# Proximity interactome of full-length RNPS1 fused to UltraID in human HEK293 cells (1 to 151 of 302)

RNPS1 is a splicing regulator that associates with the exon junction complex through the ASAP complex (with ACIN1 and SAP18) and the PSAP complex (with PNN and SAP18). UltraID is a small, fast biotin ligase used for proximity labelling. Here full-length RNPS1 was fused to Myc-UltraID and expressed in HEK293 cells. Biotinylated neighbours were captured on streptavidin and compared with a nuclear-targeted UltraID control.

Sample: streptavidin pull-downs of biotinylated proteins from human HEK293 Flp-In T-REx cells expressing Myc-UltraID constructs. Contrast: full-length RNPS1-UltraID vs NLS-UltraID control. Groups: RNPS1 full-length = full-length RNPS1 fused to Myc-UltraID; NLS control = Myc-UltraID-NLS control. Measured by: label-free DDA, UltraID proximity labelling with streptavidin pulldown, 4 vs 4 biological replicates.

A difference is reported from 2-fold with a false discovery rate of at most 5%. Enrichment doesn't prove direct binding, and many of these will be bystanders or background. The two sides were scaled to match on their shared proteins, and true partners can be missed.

Of 967 proteins compared, 302 were enriched.

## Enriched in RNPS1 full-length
  ACIN1 – Apoptotic chromatin condensation inducer in the nucleus [Q9UKV3] | 250-fold, q=3e-10
  NOP14 – Nucleolar protein 14 [P78316] | 86-fold, q=1e-07
  RBBP6 – E3 ubiquitin-protein ligase RBBP6 [Q7Z6E9] | 81-fold, q=3e-09
  TCOF1 – Treacle protein [Q13428] | 37-fold, q=2e-09
  CSNK2A1/CSNK2A3 – Casein kinase II subunit alpha [P68400] | 36-fold, q=1e-06
  PRPF3 – U4/U6 small nuclear ribonucleoprotein Prp3 [O43395] | 30-fold, q=2e-06
  MFAP1 – Microfibrillar-associated protein 1 [P55081] | 27-fold, q=1e-08
  NSRP1 – Nuclear speckle splicing regulatory protein 1 [Q9H0G5] | 25-fold, q=3e-08
  NOL10 – Nucleolar protein 10 [Q9BSC4] | 24-fold, q=3e-08
  GPATCH1 – G patch domain-containing protein 1 [Q9BRR8] | 23-fold, q=1e-06
  LUC7L2 – Putative RNA-binding protein Luc7-like 2 [Q9Y383] | 23-fold, q=1e-05
  BCLAF1 – Bcl-2-associated transcription factor 1 [Q9NYF8] | 20-fold, q=4e-08
  CCDC59 – Thyroid transcription factor 1-associated protein 26 [Q9P031] | 19-fold, q=6e-05
  U2AF2 – Splicing factor U2AF 65 kDa subunit [P26368] | 19-fold, q=1e-07
  PHF8 – Histone lysine demethylase PHF8 [Q9UPP1] | 18-fold, q=5e-06
  THRAP3 – Thyroid hormone receptor-associated protein 3 [Q9Y2W1] | 18-fold, q=3e-08
  SRRM2 – Serine/arginine repetitive matrix protein 2 [Q9UQ35] | 17-fold, q=4e-08
  PRPF40A – Pre-mRNA-processing factor 40 homolog A [O75400] | 17-fold, q=4e-07
  CDK11A – Cyclin-dependent kinase 11A [Q9UQ88] | 16-fold, q=1e-06
  IK – Protein Red [Q13123] | 15-fold, q=9e-08
  GNL2 – Nucleolar GTP-binding protein 2 [Q13823] | 14-fold, q=6e-08
  RBM39 – RNA-binding protein 39 [Q14498] | 14-fold, q=3e-08
  XAB2 – Pre-mRNA-splicing factor SYF1 [Q9HCS7] | 14-fold, q=3e-08
  ZNF711 – Zinc finger protein 711 [Q9Y462] | 13-fold, q=1e-07
  THOC2 – THO complex subunit 2 [Q8NI27] | 13-fold, q=2e-07
  SART3 – Spliceosome associated factor 3, U4/U6 recycling protein [Q15020] | 13-fold, q=3e-07
  SAP18 – Histone deacetylase complex subunit SAP18 [O00422] | 13-fold, q=1e-05
  AP2M1 – AP-2 complex subunit mu [Q96CW1] | 13-fold, q=3e-06
  SON – Protein SON [P18583] | 13-fold, q=4e-08
  MMTAG2 – Multiple myeloma tumor-associated protein 2 [Q9BU76] | 13-fold, q=2e-08
  U2SURP – U2 snRNP-associated SURP motif-containing protein [O15042] | 12-fold, q=1e-07
  DDX46 – Probable ATP-dependent RNA helicase DDX46 [Q7L014] | 11-fold, q=2e-07
  RBM25 – RNA-binding protein 25 [P49756] | 10-fold, q=6e-08
  CEBPZ – CCAAT/enhancer-binding protein zeta [Q03701] | 10-fold, q=1e-08
  U2AF1 – Splicing factor U2AF 35 kDa subunit [Q01081] | 10-fold, q=1e-07
  SNW1 – SNW domain-containing protein 1 [Q13573] | 9.9-fold, q=1e-07
  PUF60 – Poly(U)-binding-splicing factor PUF60 [Q9UHX1] | 9.6-fold, q=3e-05
  DDX54 – ATP-dependent RNA helicase DDX54 [Q8TDD1] | 9.4-fold, q=2e-07
  GPATCH4 – G patch domain-containing protein 4 [Q5T3I0] | 8.3-fold, q=1e-08
  CFAP20 – Cilia- and flagella-associated protein 20 [Q9Y6A4] | 8.3-fold, q=1e-07
  SETD2 – Histone-lysine N-methyltransferase SETD2 [Q9BYW2] | 7.9-fold, q=6e-08
  DDX18 – ATP-dependent RNA helicase DDX18 [Q9NVP1] | 7.9-fold, q=6e-08
  SNRNP40 – U5 small nuclear ribonucleoprotein 40 kDa protein [Q96DI7] | 7.8-fold, q=1e-05
  TFIP11 – Tuftelin-interacting protein 11 [Q9UBB9] | 7.6-fold, q=3e-07
  SRSF9 – Serine/arginine-rich splicing factor 9 [Q13242] | 7.5-fold, q=3e-05
  RBM17 – Splicing factor 45 [Q96I25] | 7.5-fold, q=2e-07
  CHERP – Calcium homeostasis endoplasmic reticulum protein [Q8IWX8] | 7.4-fold, q=1e-07
  PBRM1 – Protein polybromo-1 [Q86U86] | 7.3-fold, q=8e-08
  TCERG1 – Transcription elongation regulator 1 [O14776] | 7.2-fold, q=2e-07
  CDC5L – Cell division cycle 5-like protein [Q99459] | 7.1-fold, q=9e-08
  DHX15 – ATP-dependent RNA helicase DHX15 [O43143] | 7.1-fold, q=5e-08
  RBM10 – RNA-binding protein 10 [P98175] | 7-fold, q=6e-08
  INTS13 – Integrator complex subunit 13 [Q9NVM9] | 6.9-fold, q=2e-05
  POLDIP3 – Polymerase delta-interacting protein 3 [Q9BY77] | 6.6-fold, q=3e-07
  NSUN2 – RNA cytosine C(5)-methyltransferase NSUN2 [Q08J23] | 6.6-fold, q=3e-08
  ZC3H14 – Zinc finger CCCH domain-containing protein 14 [Q6PJT7] | 6.5-fold, q=1e-07
  KNOP1 – Lysine-rich nucleolar protein 1 [Q1ED39] | 6.3-fold, q=5e-08
  SRSF7 – Serine/arginine-rich splicing factor 7 [Q16629] | 6.1-fold, q=1e-06
  CDC40 – Pre-mRNA-processing factor 17 [O60508] | 6.1-fold, q=1e-07
  SRSF6 – Serine/arginine-rich splicing factor 6 [Q13247] | 5.9-fold, q=0.0001
  DDX24 – ATP-dependent RNA helicase DDX24 [Q9GZR7] | 5.8-fold, q=2e-06
  GTF2F2 – General transcription factor IIF subunit 2 [P13984] | 5.8-fold, q=9e-08
  SRSF10 – Serine/arginine-rich splicing factor 10 [O75494] | 5.7-fold, q=1e-05
  UBTF – Nucleolar transcription factor 1 [P17480] | 5.6-fold, q=2e-07
  BRIX1 – Ribosome biogenesis protein BRX1 homolog [Q8TDN6] | 5.4-fold, q=1e-06
  PLRG1 – Pleiotropic regulator 1 [O43660] | 5.3-fold, q=6e-08
  GTPBP4 – GTP-binding protein 4 [Q9BZE4] | 5.3-fold, q=7e-08
  PRPF4 – U4/U6 small nuclear ribonucleoprotein Prp4 [O43172] | 4.6-fold, q=2e-06
  DDX27 – Probable ATP-dependent RNA helicase DDX27 [Q96GQ7] | 4.6-fold, q=7e-06
  AURKB – Aurora kinase B [Q96GD4] | 4.5-fold, q=8e-05
  DDX50 – ATP-dependent RNA helicase DDX50 [Q9BQ39] | 4.4-fold, q=1e-06
  SNRNP70 – U1 small nuclear ribonucleoprotein 70 kDa [P08621] | 4.4-fold, q=7e-07
  SF3B2 – Splicing factor 3B subunit 2 [Q13435] | 4.3-fold, q=5e-06
  AP3D1 – AP-3 complex subunit delta-1 [O14617] | 4.2-fold, q=1e-07
  EFTUD2 – 116 kDa U5 small nuclear ribonucleoprotein component [Q15029] | 4.2-fold, q=1e-06

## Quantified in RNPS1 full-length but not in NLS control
  PNN – Pinin [Q9H307] | 4/4 replicates
  DDX10 – Probable ATP-dependent RNA helicase DDX10 [Q13206] | 4/4 replicates
  RPS15 – Small ribosomal subunit protein uS19 [P62841] | 4/4 replicates
  PRP4K – Serine/threonine-protein kinase PRP4 homolog [Q13523] | 4/4 replicates
  EBNA1BP2 – Probable rRNA-processing protein EBP2 [Q99848] | 4/4 replicates
  LUC7L3 – Luc7-like protein 3 [O95232] | 4/4 replicates
  GPATCH8 – G patch domain-containing protein 8 [Q9UKJ3] | 4/4 replicates
  SRRM1 – Serine/arginine repetitive matrix protein 1 [Q8IYB3] | 4/4 replicates
  SLU7 – Pre-mRNA-splicing factor SLU7 [O95391] | 4/4 replicates
  SART1 – U4/U6.U5 tri-snRNP-associated protein 1 [O43290] | 4/4 replicates
  ESF1 – ESF1 homolog [Q9H501] | 4/4 replicates
  PINX1 – PIN2/TERF1-interacting telomerase inhibitor 1 [Q96BK5] | 4/4 replicates
  PRPF38A – Pre-mRNA-splicing factor 38A [Q8NAV1] | 4/4 replicates
  FTSJ3 – pre-rRNA 2'-O-ribose RNA methyltransferase FTSJ3 [Q8IY81] | 4/4 replicates
  DDX41 – Probable ATP-dependent RNA helicase DDX41 [Q9UJV9] | 4/4 replicates
  NKAP – NF-kappa-B-activating protein [Q8N5F7] | 4/4 replicates
  SRPK1 – SRSF protein kinase 1 [Q96SB4] | 4/4 replicates
  PRPF38B – Pre-mRNA-splicing factor 38B [Q5VTL8] | 4/4 replicates
  RBBP4 – Histone-binding protein RBBP4 [Q09028] | 4/4 replicates
  RRP36 – Ribosomal RNA processing protein 36 homolog [Q96EU6] | 4/4 replicates
  PWP1 – Periodic tryptophan protein 1 homolog [Q13610] | 4/4 replicates
  PAXBP1 – PAX3- and PAX7-binding protein 1 [Q9Y5B6] | 4/4 replicates
  CCDC12 – Coiled-coil domain-containing protein 12 [Q8WUD4] | 4/4 replicates
  PHRF1 – PHD and RING finger domain-containing protein 1 [Q9P1Y6] | 4/4 replicates
  DDX23 – Probable ATP-dependent RNA helicase DDX23 [Q9BUQ8] | 4/4 replicates
  PPIG – Peptidyl-prolyl cis-trans isomerase G [Q13427] | 4/4 replicates
  UTP11 – Probable U3 small nucleolar RNA-associated protein 11 [Q9Y3A2] | 4/4 replicates
  BUD13 – BUD13 homolog [Q9BRD0] | 4/4 replicates
  CWC15 – Spliceosome-associated protein CWC15 homolog [Q9P013] | 4/4 replicates
  DDX52 – Probable ATP-dependent RNA helicase DDX52 [Q9Y2R4] | 4/4 replicates
  RP9 – Retinitis pigmentosa 9 protein [Q8TA86] | 4/4 replicates
  NOC4L – Nucleolar complex protein 4 homolog [Q9BVI4] | 4/4 replicates
  SCAF1 – Splicing factor, arginine/serine-rich 19 [Q9H7N4] | 4/4 replicates
  RSRC2 – Arginine/serine-rich coiled-coil protein 2 [Q7L4I2] | 4/4 replicates
  CWF19L2 – CWF19-like protein 2 [Q2TBE0] | 4/4 replicates
  PPIL4 – Peptidyl-prolyl cis-trans isomerase-like 4 [Q8WUA2] | 4/4 replicates
  RSBN1L – Lysine-specific demethylase RSBN1L [Q6PCB5] | 4/4 replicates
  RPS17 – Small ribosomal subunit protein eS17 [P08708] | 4/4 replicates
  SRSF11 – Serine/arginine-rich splicing factor 11 [Q05519] | 4/4 replicates
  CWC25 – Pre-mRNA-splicing factor CWC25 homolog [Q9NXE8] | 4/4 replicates
  HMGXB4 – HMG domain-containing protein 4 [Q9UGU5] | 4/4 replicates
  SDAD1 – Protein SDA1 homolog [Q9NVU7] | 4/4 replicates
  SFSWAP – Splicing factor, suppressor of white-apricot homolog [Q12872] | 4/4 replicates
  NOC3L – Nucleolar complex protein 3 homolog [Q8WTT2] | 4/4 replicates
  RBMX2 – RNA-binding motif protein, X-linked 2 [Q9Y388] | 4/4 replicates
  CSNK2B – Casein kinase II subunit beta [P67870] | 4/4 replicates
  SUB1 – Activated RNA polymerase II transcriptional coactivator p15 [P53999] | 4/4 replicates
  RBM6 – RNA-binding protein 6 [P78332] | 4/4 replicates
  ELOA – Elongin-A [Q14241] | 4/4 replicates
  FAM133B/FAM133A – Protein FAM133B [Q5BKY9] | 4/4 replicates
  LYAR – Cell growth-regulating nucleolar protein [Q9NX58] | 4/4 replicates
  RRP1B – Ribosomal RNA processing protein 1 homolog B [Q14684] | 4/4 replicates
  PPAN – Suppressor of SWI4 1 homolog [Q9NQ55] | 4/4 replicates
  CIR1 – Corepressor interacting with RBPJ 1 [Q86X95] | 4/4 replicates
  NKTR – NK-tumor recognition protein [P30414] | 4/4 replicates
  RSRC1 – Serine/Arginine-related protein 53 [Q96IZ7] | 4/4 replicates
  ZMAT2 – Zinc finger matrin-type protein 2 [Q96NC0] | 4/4 replicates
  SF3B4 – Splicing factor 3B subunit 4 [Q15427] | 4/4 replicates
  FIP1L1 – Pre-mRNA 3'-end-processing factor FIP1 [Q6UN15] | 4/4 replicates
  BBX – HMG box transcription factor BBX [Q8WY36] | 4/4 replicates
  RRP15 – RRP15-like protein [Q9Y3B9] | 4/4 replicates
  NIFK – MKI67 FHA domain-interacting nucleolar phosphoprotein [Q9BYG3] | 4/4 replicates
  BRD7 – Bromodomain-containing protein 7 [Q9NPI1] | 4/4 replicates
  ZC3H13 – Zinc finger CCCH domain-containing protein 13 [Q5T200] | 4/4 replicates
  DNMT1 – DNA (cytosine-5)-methyltransferase 1 [P26358] | 4/4 replicates
  PNISR – Arginine/serine-rich protein PNISR [Q8TF01] | 4/4 replicates
  RCC2 – Protein RCC2 [Q9P258] | 4/4 replicates
  RPL36 – Large ribosomal subunit protein eL36 [Q9Y3U8] | 4/4 replicates
  STEEP1 – STING ER exit protein [Q9H5V9] | 4/4 replicates
  PAK1IP1 – p21-activated protein kinase-interacting protein 1 [Q9NWT1] | 4/4 replicates
  NKAPD1 – Uncharacterized protein NKAPD1 [Q6ZUT1] | 4/4 replicates
  SNRPA – U1 small nuclear ribonucleoprotein A [P09012] | 4/4 replicates
  ANKRD11 – Ankyrin repeat domain-containing protein 11 [Q6UB99] | 4/4 replicates
  TTF1 – Transcription termination factor 1 [Q15361] | 4/4 replicates
  RBM26 – RNA-binding protein 26 [Q5T8P6] | 4/4 replicates
  PGM3 – Phosphoacetylglucosamine mutase [O95394] | 4/4 replicates

ACIN1 is by far the most enriched neighbour, SAP18 is also enriched, and PNN is detected only with RNPS1. Splicing factors follow, including U2AF2, PRPF3, PRPF38A, SART1, SLU7, SRRM1, SRRM2 and LUC7L2/LUC7L3. Nucleolar ribosome-biogenesis proteins also appear (NOP14, NOL10, TCOF1, DDX10, ESF1), which is consistent with a nuclear bait labelling a wide nuclear neighbourhood.